## Mus musculus 4933434E20Rik (RIKEN cDNA 4933434E20 gene)

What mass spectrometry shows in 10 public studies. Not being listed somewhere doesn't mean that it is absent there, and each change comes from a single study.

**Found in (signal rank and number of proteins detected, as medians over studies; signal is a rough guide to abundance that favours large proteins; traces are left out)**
  bone marrow-derived macrophages | #3400 of 6100 (1 study)
  dentate gyrus | #3100 of 4700 (1 study)
  brain | #4200 of 6800 (2 studies, 3600 to 4700)
  hepatoma cells | #5500 of 8600 (1 study)
  cerebral cortex | #6000 of 8600 (1 study)

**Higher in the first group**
  IL-4 vs untreated [cultured primary mouse mast cells]: 1.7x (n=4)
  IgE and IL-4 vs untreated [cultured primary mouse mast cells]: 1.7x (n=4)
  IgE and IL-33 vs untreated [cultured primary mouse mast cells]: 1.7x (n=4)
  IL-4 and IL-33 vs untreated [cultured primary mouse mast cells]: 2.4x (n=4)
  IgE, IL-4 and IL-33 vs untreated [cultured primary mouse mast cells]: 2x (n=4)

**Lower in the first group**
  200 nM halofuginone (5 h) vs untreated, in eIF2α S/S cells [mouse embryonic fibroblasts with wild-type eIF2α (S/S)]: 1.5x (n=2)
  200 nM halofuginone (5 h) vs untreated, in eIF2α A/A cells [mouse embryonic fibroblasts with non-phosphorylatable eIF2α (S51A, A/A)]: 1.3x (n=2)

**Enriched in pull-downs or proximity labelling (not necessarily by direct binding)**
  FAM134B1/FAM134B2 complex pull-down vs uninduced control [BiCAP GFP-trap pull-downs of FAM134B1-Venus fragment complexes from C2C12 myotubes]: quantified only in Myotube B1/B2 dox (n=4)
  AP-2 alpha immunoprecipitation vs control IgG immunoprecipitation [anti-AP-2 alpha and control IgG immunoprecipitates from cerebellum of 8-week-old wild-type mice]: quantified only in AP-2 alpha IP (n=4)